== TBC1D9B TBC1 domain family member 9B in Chlorocebus sabaeus ==

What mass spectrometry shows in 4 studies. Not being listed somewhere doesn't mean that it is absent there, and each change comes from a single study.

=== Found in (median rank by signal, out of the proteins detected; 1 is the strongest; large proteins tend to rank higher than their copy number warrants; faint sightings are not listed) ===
Vero E6 cells  no. 1400 of 5100 (2 studies, 450 to 2300)
COS-7 cells  no. 2100 of 7900 (1 study)
Vero E6 cells (Chlorocebus sabaeus with Severe acute respiratory syndrome coronavirus 2)  no. 2300 of 4400 (3 studies, 420 to 2600)